## Streptomyces coelicolor Oxidoreductase (SCO1337)

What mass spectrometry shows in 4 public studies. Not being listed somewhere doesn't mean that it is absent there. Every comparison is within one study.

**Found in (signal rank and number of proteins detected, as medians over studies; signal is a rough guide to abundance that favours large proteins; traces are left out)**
- cultured cells	rank 750 of 1900 (4 studies, 710 to 1300)

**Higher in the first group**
- mycelium of Streptomyces coelicolor M145 from batch fermentations; 41 h vs 29 h after inoculation (after vs before phosphate depletion): 4.5× (n=3)

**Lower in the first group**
- Streptomyces coelicolor colonies grown on SFM agar; strain 9H1A vs wild type: 1.8× (n=3)